Co-chaperone protein p23 (LOC_Os03g26460) in Oryza sativa

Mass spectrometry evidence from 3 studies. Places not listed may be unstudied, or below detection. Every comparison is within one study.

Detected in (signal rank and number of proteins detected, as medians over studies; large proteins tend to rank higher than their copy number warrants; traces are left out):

leaf  #1100 of 3800 (2 studies, 780 to 1300)
shoot (Oryza sativa with Rhizoctonia solani)  #1500 of 4300 (1 study)
shoot  #1500 of 4300 (1 study)